# Proteins in extracellular vesicles from untreated immortalized dog uterine stromal cells [1-220 of 2206]

Dog uterine stromal (DUS) cells are an immortalized line used to study decidualization in dogs, the transformation of uterine stromal cells that supports canine pregnancy and depends on the progesterone receptor. Extracellular vesicles were isolated from cultures that were not decidualized with cAMP and received no antiprogestin. They serve as the baseline vesicle cargo of undifferentiated stromal cells.

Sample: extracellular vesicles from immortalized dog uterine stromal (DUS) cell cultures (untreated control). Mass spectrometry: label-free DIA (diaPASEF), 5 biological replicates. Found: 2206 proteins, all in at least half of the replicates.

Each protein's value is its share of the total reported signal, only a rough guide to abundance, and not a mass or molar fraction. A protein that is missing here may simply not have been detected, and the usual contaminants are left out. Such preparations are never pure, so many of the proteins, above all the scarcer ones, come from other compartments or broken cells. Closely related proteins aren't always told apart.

| symbol | protein | share (%) |
| --- | --- | --- |
| H2AC1 | Histone H2A | 6.2 |
| H4C16 | Histone H4 | 5.3 |
| H2BC18 | Histone H2B | 5 |
| H3C13 | Histone H3 | 4.4 |
| ACTB | Actin, cytoplasmic 1 | 3 |
| ANXA2 | Annexin A2 | 1.3 |
| HSPA1 | Heat shock 70 kDa protein 1 | 0.96 |
| RPS27A | Ubiquitin-40S ribosomal protein S27a | 0.91 |
| MVP | Major vault protein | 0.84 |
| LAMP1 | Lysosomal associated membrane protein 1 | 0.78 |
| PDCD6IP | Programmed cell death 6 interacting protein | 0.78 |
| H1-1 | H15 domain-containing protein | 0.77 |
| TFPT | 40S ribosomal protein S9 | 0.71 |
| HSPA8 | Heat shock protein family A (Hsp70) member 8 | 0.68 |
| GAPDH | Glyceraldehyde-3-phosphate dehydrogenase | 0.68 |
| RPL15 | Large ribosomal subunit protein eL15 | 0.67 |
| RPS8 | 40S ribosomal protein S8 | 0.67 |
| EEF1A1 | Elongation factor 1-alpha | 0.67 |
| ANXA6 | Annexin | 0.64 |
| RPL8 | 60S ribosomal protein L8 | 0.64 |
| H1-3 | H1.3 linker histone, cluster member | 0.64 |
| ANXA1 | Annexin | 0.57 |
| IGSF8 | Immunoglobulin superfamily member 8 | 0.56 |
| RPL19 | Large ribosomal subunit protein eL19 | 0.56 |
| ACTBL2 | Actin beta like 2 | 0.56 |
| LOC608162 | 40S ribosomal protein S2 | 0.53 |
| RPS6 | 40S ribosomal protein S6 | 0.51 |
| VIM | Vimentin | 0.5 |
| HAPLN3 | Hyaluronan and proteoglycan link protein 3 | 0.49 |
| LOC482977 | PDZ domain-containing protein | 0.48 |
| ITGB1 | Integrin beta | 0.43 |
| GNAI2 | Guanine nucleotide-binding protein G(i) subunit alpha-2 | 0.42 |
| RPL18 | Large ribosomal subunit protein eL18 | 0.41 |
| RPL6 | 60S ribosomal protein L6 | 0.41 |
| ANXA11 | Annexin | 0.4 |
| PTGFRN | Prostaglandin F2 receptor inhibitor | 0.4 |
| RPL13 | 60S ribosomal protein L13 | 0.38 |
| LOC119870304 | 60S ribosomal protein L27a | 0.37 |
| RPL10A | Ribosomal protein | 0.35 |
| RPS4X | 40S ribosomal protein S4 | 0.34 |
| RAN | GTP-binding nuclear protein Ran | 0.33 |
| CANT1 | Galectin-3-binding protein | 0.33 |
| GNB1 | Guanine nucleotide-binding protein G(I)/G(S)/G(T) subunit beta-1 | 0.32 |
| RPL7 | Ribosomal protein L7 | 0.32 |
| ANXA5 | Annexin | 0.31 |
| SH3GL1 | SH3 domain containing GRB2 like 1, endophilin A2 | 0.31 |
| LOC480235 | 40S ribosomal protein S13 | 0.31 |
| SLC3A2 | Solute carrier family 3 member 2 | 0.3 |
| CPNE1 | Copine 1 | 0.3 |
| Y-FGCZCont00113 | zz_FGCZCont0112_P02769_ALBU_BOVIN blastpHomologue_0.0 | 0.3 |
| TSPAN3 | Tetraspanin 3 | 0.29 |
| WASF2 | Wiskott-Aldrich syndrome protein family member | 0.29 |
| CHMP4B | Charged multivesicular body protein 4B | 0.29 |
| RPS26 | 40S ribosomal protein S26 | 0.28 |
| RAP1B | small monomeric GTPase | 0.28 |
| ANXA8L1 | Annexin | 0.28 |
| RPS3A | 40S ribosomal protein S3a | 0.27 |
| RPL35A | 60S ribosomal protein L35a | 0.26 |
| RPS18 | Small ribosomal subunit protein uS13 | 0.26 |
| RPL12 | Large ribosomal subunit protein uL11 | 0.26 |
| Y-FGCZCont00191 | zz_FGCZCont0190_P05413_FABPH_HUMAN blastpHomologue_2.0e-92 | 0.25 |
| LOC119864483 | 60S ribosomal protein L31 | 0.25 |
| RPS25 | 40S ribosomal protein S25 | 0.25 |
| TTYH3 | Protein tweety homolog | 0.25 |
| PKM | Pyruvate kinase | 0.25 |
| Y-FGCZCont00284 |  | 0.24 |
| PLSCR3 | Phospholipid scramblase | 0.24 |
| LOC111096443 | 60S ribosomal protein L34 | 0.23 |
| RAB1A | Ras-related protein Rab-1A | 0.23 |
| RAB7A | Ras-related protein Rab-7a | 0.23 |
| CLTC | Clathrin heavy chain | 0.22 |
| RPS16 | Ribosomal protein S16 | 0.22 |
| RPL4 | Large ribosomal subunit protein uL4 | 0.22 |
| RPS11 | Small ribosomal subunit protein uS17 | 0.22 |
| LOC610636 | Tubulin alpha chain | 0.22 |
| FABP3 | Cytosolic fatty-acid binding proteins domain-containing protein | 0.21 |
| ATP1A1 | Sodium/potassium-transporting ATPase subunit alpha-1 | 0.21 |
| RPL14 | 60S ribosomal protein L14 | 0.21 |
| ANXA7 | Annexin | 0.21 |
| RPL7A | 60S ribosomal protein L7a | 0.2 |
| Y-FGCZCont00285 |  | 0.2 |
| EHD2 | EH domain containing 2 | 0.2 |
| ACLY | ATP-citrate synthase | 0.2 |
| EEF2 | Eukaryotic translation elongation factor 2 | 0.2 |
| RPL27 | Large ribosomal subunit protein eL27 | 0.2 |
| TUBB4B | Tubulin beta chain | 0.19 |
| RPL13A | Large ribosomal subunit protein uL13 | 0.19 |
| RPL30 | 60S ribosomal protein L30 | 0.19 |
| TUBA1C | Tubulin alpha chain | 0.19 |
| IST1 | IST1 homolog | 0.18 |
| TUBB | Tubulin beta chain | 0.18 |
| ENO1 | phosphopyruvate hydratase | 0.18 |
| FASN | Fatty acid synthase | 0.18 |
| CD81 | CD81 molecule | 0.18 |
| RPL22 | Ribosomal protein L22 | 0.18 |
| RAB6A | RAB6A, member RAS onco family | 0.18 |
| RRAS2 | RAS related 2 | 0.18 |
| RPL3 | Ribosomal protein L3 | 0.18 |
| RPLP0 | 60S acidic ribosomal protein P0 | 0.18 |
| LOC477441 | Glyceraldehyde-3-phosphate dehydrogenase | 0.17 |
| RPS3 | Small ribosomal subunit protein uS3 | 0.17 |
| LOC119870132 | 60S ribosomal protein L28 | 0.17 |
| LOC106559787 | 60S ribosomal protein L17 | 0.17 |
| RAB11A | Ras-related protein Rab-11A | 0.17 |
| LOC119863976 | D-3-phosphoglycerate dehydrogenase | 0.17 |
| RPL35 | 60S ribosomal protein L35 | 0.16 |
| RPS15A | 40S ribosomal protein S15a | 0.16 |
| HSP90AA1 | Heat shock protein 90 alpha family class A member 1 | 0.16 |
| LDHA | L-lactate dehydrogenase | 0.16 |
| LOC106558335 | 60S ribosomal protein L21 | 0.15 |
| CD82 | Tetraspanin | 0.15 |
| LOC475399 | RRM domain-containing protein | 0.15 |
| STOM | Stomatin | 0.15 |
| HSP90AB1 | Heat shock protein 90 alpha family class B member 1 | 0.15 |
| MACROH2A1 | Core histone macro-H2A | 0.15 |
| SLC7A5 | Solute carrier family 7 member 5 | 0.14 |
| CHMP1A | Charged multivesicular body protein 1A | 0.14 |
| THY1 | Thy-1 cell surface antigen | 0.14 |
| MYADM | Myeloid associated differentiation marker | 0.14 |
| LOC100856765 | 60S ribosomal protein L4 | 0.14 |
| PRDX1 | Peroxiredoxin 1 | 0.13 |
| ICAM1 | Intercellular adhesion molecule 1 | 0.13 |
| HNRNPU | Heterogeneous nuclear ribonucleoprotein U | 0.13 |
| TSG101 | Tumor susceptibility 101 | 0.13 |
| ITGA6 | Integrin subunit alpha 6 | 0.13 |
| TAGLN2 | Transgelin | 0.13 |
| BSG | Basigin | 0.12 |
| YWHAG | Tyrosine 3-monooxygenase/tryptophan 5-monooxygenase activation protein gamma | 0.12 |
| LOC106558887 | Ribosomal protein L23/L25 N-terminal domain-containing protein | 0.12 |
| Y-FGCZCont00189 | zz_FGCZCont0188_P08779_K1C16_HUMAN blastpHomologue_0.0 | 0.12 |
| RAC1 | Ras-related C3 botulinum toxin substrate 1 | 0.12 |
| H2AZ1 | H2A.Z variant histone 1 | 0.12 |
| ANXA4 | Annexin A4 | 0.12 |
| ADAM10 | ADAM metallopeptidase domain 10 | 0.12 |
| RPS23 | 40S ribosomal protein S23 | 0.12 |
| RPL10 | Ribosomal protein L10e/L16 domain-containing protein | 0.11 |
| TRAP1 | TNF receptor associated protein 1 | 0.11 |
| LAMP2 | Lysosomal associated membrane protein 2 | 0.11 |
| VAT1 | Vesicle amine transport 1 | 0.11 |
| PEBP1 | Phosphatidylethanolamine-binding protein 1 | 0.11 |
| GNAQ | Guanine nucleotide-binding protein G(q) subunit alpha | 0.11 |
| ARL8B | ADP ribosylation factor like GTPase 8B | 0.11 |
| DIP2B | Disco interacting B | 0.11 |
| TSPAN6 | Tetraspanin | 0.11 |
| Y-FGCZCont00212 | zz_FGCZCont0211_P02787_TRFE_HUMAN blastpHomologue_0.0 | 0.11 |
| YBX1 | CSD domain-containing protein | 0.1 |
| VAMP8 | Vesicle associated membrane protein 8 | 0.1 |
| RAB5C | Ras-related protein Rab-5C | 0.1 |
| MYO1C | Myosin IC | 0.1 |
| YWHAZ | Tyrosine 3-monooxygenase/tryptophan 5-monooxygenase activation protein zeta | 0.1 |
| PDCD6 | Programmed cell death 6 | 0.1 |
| CCT8 | T-complex protein 1 subunit theta | 0.1 |
| NPC1 | NPC intracellular cholesterol transporter 1 | 0.098 |
| EIF4A1 | ATP-dependent RNA helicase | 0.098 |
| TPI1 | Triosephosphate isomerase | 0.096 |
| CFL2 | Cofilin 2 | 0.096 |
| GARS1 | Glycine--tRNA ligase | 0.095 |
| SRI | Sorcin | 0.093 |
| RPLP2 | 60S acidic ribosomal protein P2 | 0.093 |
| ASNS | Asparagine synthetase [glutamine-hydrolyzing] | 0.093 |
| ITGA3 | Integrin subunit alpha 3 | 0.093 |
| VPS4B | vesicle-fusing ATPase | 0.092 |
| RAB8A | Ras-related protein Rab-8A | 0.091 |
| SLC38A5 | Solute carrier family 38 member 5 | 0.091 |
| GDI2 | Rab GDP dissociation inhibitor beta | 0.091 |
| RAP2B | Ras-related protein Rap-2 | 0.091 |
| RPL24 | Ribosomal protein L24 | 0.09 |
| HSPB1 | Heat shock protein beta-1 | 0.09 |
| ARRDC1 | Arrestin domain containing 1 | 0.089 |
| S100A8 | S100 calcium binding protein A8 | 0.089 |
| S100A10 | Protein S100-A10 | 0.086 |
| LOC119864697 | 60S ribosomal protein L18a | 0.086 |
| SLC2A1 | Solute carrier family 2, facilitated glucose transporter member 1 | 0.085 |
| H1-0 | H1.0 linker histone | 0.084 |
| ITGA5 | Integrin subunit alpha 5 | 0.083 |
| ALDOA | Fructose-bisphosphate aldolase | 0.083 |
| LOC100685290 | 60S ribosomal protein L35a | 0.082 |
| CPNE3 | Copine 3 | 0.08 |
| EHD1 | EH domain containing 1 | 0.08 |
| Y-FGCZCont00257 | zz_FGCZCont0256_P15252_REF_HEVBR blastpHomologue_1.0e-96 | 0.079 |
| H2AC21 | Histone H2A | 0.076 |
| CDH13 | Cadherin 13 | 0.075 |
| EPHA2 | receptor protein-tyrosine kinase | 0.075 |
| SERINC5 | Serine incorporator 5 | 0.074 |
| NRAS | NRAS proto-onco, GTPase | 0.073 |
| ARF4 | ADP-ribosylation factor | 0.073 |
| RAB5B | RAB5B, member RAS onco family | 0.073 |
| MYH9 | Myosin-9 | 0.072 |
| RPL29 | 60S ribosomal protein L29 | 0.071 |
| EZR | Ezrin | 0.071 |
| CHMP2A | Charged multivesicular body protein 2A | 0.07 |
| CALM3 | EF-hand domain-containing protein | 0.07 |
| U2AF1 | U2 small nuclear RNA auxiliary factor 1 | 0.07 |
| SLC44A2 | Choline transporter-like protein | 0.069 |
| RPL26 | Ribosomal protein L26 | 0.069 |
| COL1A1 | Collagen alpha-1(I) chain | 0.068 |
| CNP | 2',3'-cyclic-nucleotide 3'-phosphodiesterase | 0.068 |
| NCSTN | Nicastrin | 0.067 |
| DPYSL2 | Dihydropyrimidinase like 2 | 0.067 |
| Y-FGCZCont00035 | zz_FGCZCont0034_P02538_K2C6A_HUMAN blastpHomologue_0.0 | 0.067 |
| CCT4 | T-complex protein 1 subunit delta | 0.067 |
| ECE1 | Endothelin converting enzyme 1 | 0.067 |
| SRSF6 | Serine and arginine rich splicing factor 6 | 0.067 |
| Y-FGCZCont00084 | zz_FGCZCont0083_Q04695_K1C17_HUMAN blastpHomologue_0.0 | 0.066 |
| TCP1 | T-complex protein 1 subunit alpha | 0.066 |
| DDX17 | RNA helicase | 0.066 |
| SNTB2 | Syntrophin beta 2 | 0.065 |
| RPL32 | Large ribosomal subunit protein eL32 | 0.064 |
| ATP1B3 | ATPase Na+/K+ transporting subunit beta 3 | 0.064 |
| EHD4 | EH domain containing 4 | 0.064 |
| RPL36 | 60S ribosomal protein L36 | 0.062 |
| AHNAK | AHNAK nucleoprotein | 0.062 |
| SLC1A5 | Amino acid transporter | 0.062 |
| TXN | Thioredoxin | 0.061 |
| TFRC | Transferrin receptor protein 1 | 0.06 |
| DNAJA2 | DnaJ heat shock protein family (Hsp40) member A2 | 0.06 |
| RPSA | 40S ribosomal protein SA | 0.06 |
| PFKP | ATP-dependent 6-phosphofructokinase | 0.06 |
| GNAS | Guanine nucleotide-binding protein G(s) subunit alpha | 0.059 |
| RAB35 | RAB35, member RAS onco family | 0.058 |

Many proteins typical of small extracellular vesicles are prominent, including the ESCRT-associated ALIX (PDCD6IP), the tetraspanin partners IGSF8 and PTGFRN, integrin beta-1, several annexins and major vault protein. Core histones and many ribosomal proteins also rank highly, which often reflects non-vesicular material or chromatin that co-isolates with vesicle preparations rather than vesicle cargo alone. Values are each protein's share of the total measured intensity, not absolute amounts. The five replicates are repeat cultures of a single immortalized cell line, not vesicles from separate dogs.